# Polar metabolites identified in peripheral blood myeloid cells from human glioblastoma patients

Myeloid cells were isolated by magnetic bead selection from the peripheral blood of people with glioblastoma and extracted for small polar metabolites. The compounds were then identified by hydrophilic interaction chromatography with tandem mass spectrometry. The study asks whether myeloid cells make creatine and supply it to tumour cells in the low-oxygen regions of glioblastoma. These circulating cells are the counterpart to the myeloid cells that infiltrate the tumour.

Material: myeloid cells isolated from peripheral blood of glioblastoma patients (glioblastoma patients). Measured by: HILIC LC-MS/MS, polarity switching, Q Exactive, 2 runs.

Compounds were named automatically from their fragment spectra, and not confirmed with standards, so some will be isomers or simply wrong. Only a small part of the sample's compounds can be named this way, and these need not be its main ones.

Arginine: identified in 2 of 2 runs; Citric acid: identified in 2 of 2 runs; Dehydroascorbic acid: identified in 2 of 2 runs; Ergothioneine: identified in 2 of 2 runs; Methionine: identified in 2 of 2 runs; N1-Acetylspermine: identified in 2 of 2 runs; Nicotinamide: identified in 2 of 2 runs; Phenylalanine: identified in 2 of 2 runs; Phosphocholine: identified in 2 of 2 runs; Proline: identified in 2 of 2 runs; Spermidine: identified in 2 of 2 runs; Spermine: identified in 2 of 2 runs; Aspartic acid: identified in 1 of 2 runs; CDP-choline: identified in 1 of 2 runs; Choline: identified in 1 of 2 runs; Histamine: identified in 1 of 2 runs; IMP: identified in 1 of 2 runs; Tryptophan: identified in 1 of 2 runs.

The list is mostly amino acids, choline metabolites and polyamines: spermidine, spermine and N1-acetylspermine, with phosphocholine, CDP-choline and choline. Ergothioneine is a diet-derived antioxidant that accumulates in blood cells through a dedicated transporter. Creatine does not appear in this short, identification-based list, which does not rule out its presence.